Title: A0A8V0X7S3, Eukaryotic translation initiation factor 3 subunit C N-terminal domain-containing protein in Gallus gallus

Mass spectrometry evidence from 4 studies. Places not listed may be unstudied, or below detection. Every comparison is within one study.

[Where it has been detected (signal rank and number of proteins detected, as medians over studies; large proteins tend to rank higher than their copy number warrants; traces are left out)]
- brain — #860 of 6300 (1 study)
- DT40 cells — #780 of 4100 (1 study)
- liver — #1100 of 5300 (1 study)
- embryonic fibroblasts — #1100 of 2300 (1 study)

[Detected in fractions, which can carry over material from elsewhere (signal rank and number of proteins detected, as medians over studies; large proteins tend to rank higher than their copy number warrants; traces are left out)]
- DT40 cells, chromatin — #730 of 4200 (1 study)